== CHLREDRAFT_24358 – Tektin in Chlamydomonas reinhardtii ==

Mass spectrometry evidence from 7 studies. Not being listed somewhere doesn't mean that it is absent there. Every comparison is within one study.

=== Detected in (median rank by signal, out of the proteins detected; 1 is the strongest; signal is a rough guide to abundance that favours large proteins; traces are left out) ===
  cultured cells [#1700 of 3400 (5 studies, 1300 to 3100)]

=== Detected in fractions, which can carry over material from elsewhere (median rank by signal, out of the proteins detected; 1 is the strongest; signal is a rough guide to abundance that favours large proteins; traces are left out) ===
  cilia [#31 of 1000 (2 studies, 19 to 43)]
  cultured cells, cilia [#100 of 820 (1 study)]

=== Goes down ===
  high light for 24 h vs normal light, in Chlamydomonas reinhardtii cells grown photoautotrophically in TP medium (strains CC-124, CC-125 and CC-4375 IFT46::YFP): 1.5x (n=12)